## C4orf33 (UPF0462 protein C4orf33) in Homo sapiens

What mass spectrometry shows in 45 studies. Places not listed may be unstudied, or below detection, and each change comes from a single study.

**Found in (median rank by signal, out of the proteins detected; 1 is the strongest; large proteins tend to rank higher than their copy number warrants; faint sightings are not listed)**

- lung tumor [no. 1500 of 6800 (2 studies, 130 to 2800)]
- kidney [no. 2800 of 6400 (1 study)]
- H460 cells [no. 2800 of 6500 (1 study)]
- cultured adipocytes [no. 2700 of 6000 (1 study)]
- colon organoids [no. 3100 of 6800 (1 study)]
- tear fluid [no. 2200 of 3200 (2 studies, 2100 to 2300)]
- pericytes [no. 3300 of 6500 (1 study)]
- jejunal enterocytes [no. 3300 of 6200 (1 study)]
- EBC-1 cells [no. 3700 of 7100 (1 study)]
- colon [no. 3000 of 4800 (1 study)]
- colon goblet cells [no. 3800 of 6800 (1 study)]
- colorectal cancer organoids [no. 3700 of 6200 (1 study)]
- peripheral blood mononuclear cells [no. 3800 of 6600 (1 study)]
- pericytes (Homo sapiens with Human immunodeficiency virus 1 with Severe acute respiratory syndrome coronavirus 2) [no. 3800 of 6500 (1 study)]
- AsPC-1 cells [no. 3900 of 6700 (1 study)]
- pericytes (Homo sapiens with Severe acute respiratory syndrome coronavirus 2) [no. 3900 of 6500 (1 study)]
- K562 cells [no. 4300 of 7700 (5 studies, 2500 to 5200)]
- THP-1 cells [no. 3900 of 6200 (1 study)]
- jejunal enteroids [no. 4600 of 6700 (1 study)]
- GP2d cells [no. 4600 of 6700 (1 study)]
- NALM-6 cells [no. 5100 of 8100 (1 study)]
- transplanted colon organoids [no. 4600 of 6700 (1 study)]
- leukemic stem/progenitor cells [no. 5000 of 7800 (1 study)]
- mobilized peripheral blood CD34+ cells [no. 5400 of 8300 (1 study)]
- colorectal tumor [no. 6000 of 10000 (1 study)]
- HCT116 cells [no. 5800 of 8300 (2 studies, 4100 to 7500)]
- iPSC-derived macrophages [no. 6200 of 9100 (1 study)]
- ovarian tumor [no. 6200 of 8900 (1 study)]
- HT-29 cells [no. 6400 of 9400 (2 studies, 6000 to 6800)]
- HEK293 cells [no. 7200 of 11000 (1 study)]
- LS180 cells [no. 7300 of 11000 (1 study)]

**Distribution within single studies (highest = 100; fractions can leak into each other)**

- large intestine cancer cell lines 100, stomach cancer cell lines 47, prostate cancer cell lines 43, breast cancer cell lines 42, down to thyroid cancer cells 21
- HCC1569 cells 100, LCC2 cells 81, MCF7 cells 70, BT-549 cells 67, down to HCC1954 cells 43
- T47D cells 100, HCC38 cells 73, CAL-51 cells 70, MDA-MB-157 cells 63, down to SUM149PT cells 32
- SUM185PE cells 100, MDA-MB-453 cells 97, BT-549 cells 66, HCC1599 cells 63, down to HCC2157 cells 31
- PEER cells 100, BE-13 cells 78, CCRF-SB cells 74, MHH-CALL-4 cells 73, down to P12-ICHIKAWA cells 17

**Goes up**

- embryoid body differentiation vs undifferentiated stem cells [embryoid bodies differentiated from human HS980 embryonic stem cells vs human HS980 embryonic stem cells]: 1.9x (n=3)
- day 17 of differentiation vs day 0 [human induced pluripotent stem cells differentiated into keratinocytes in culture]: quantified only in Day 17 (n=5)
- passage 0 vs day 17 of differentiation [human induced pluripotent stem cells differentiated into keratinocytes in culture]: 1.7x (n=5)
- basal-out suspension culture vs Matrigel culture, both in differentiation medium for 6 days [human jejunal enteroids derived from adult stem cells]: 3.6x (n=4)
- apical-out suspension culture vs Matrigel culture, both in differentiation medium for 6 days [human jejunal enteroids derived from adult stem cells]: 4.6x (n=4)
- palbociclib (7 days) vs DMSO, in serum-containing medium [human MDA-MB-231 breast cancer cells]: 1.5x (n=2)
- palbociclib (7 days) vs DMSO, serum-free medium for the last 24 h [human MDA-MB-231 breast cancer cells]: 1.5x (n=3)
- MVA infection (12 h) vs mock-infected (12 h) [PMA-differentiated human THP-1 macrophages]: 1.3x (n=2)
- MVA infection with cytosine arabinoside (12 h) vs mock-infected (12 h) [PMA-differentiated human THP-1 macrophages]: 1.5x (n=2)
- tRNALeu(TAA) transfection vs no tRNA, both with 100 nM camptothecin [human TOV-112D ovarian cancer cells treated with transfection reagent]: 1.5x (n=3)
- 2% DMSO vs N2B27 medium without DMSO [human naive pluripotent stem cells differentiated in 2D culture toward trophectoderm]: 1.8x

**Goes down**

- 22Rv1 prostate cancer cells vs benign RWPE-1 cells, both in MEM [human 22Rv1 prostate cancer cells vs human RWPE-1 benign prostate epithelial cells]: 1.6x (n=3)
- term vs second trimester gestation [extracellular vesicles isolated from human amniotic fluid]: 2.3x (n=6)
- interferon gamma (600 ng/ml, 48 h) vs DMSO vehicle control [colorectal cancer patient-derived organoid cells expanded in culture]: 1.8x (n=3)
- imatinib-resistant ImR vs parental K562, both drug-free [human K562 chronic myeloid leukemia cells and their imatinib-resistant derivative ImR]: 1.7x (n=4)

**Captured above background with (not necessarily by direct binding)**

- StcE E447D pull-down vs unenriched lysate [StcE E447D mucin pull-downs from human K562 leukemia cell lysate vs human K562 leukemia cell lysate]: 6.8x (n=3)

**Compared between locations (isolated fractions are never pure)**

- FOXJ1-positive vs FOXJ1-negative epithelium [laser-microdissected epithelial cells from human fallopian tube lesions and high-grade serous carcinoma]: 1.7x higher (n=25)
- islets vs exocrine tissue, non-pregnant [Homo sapiens]: 1.8x lower (n=6)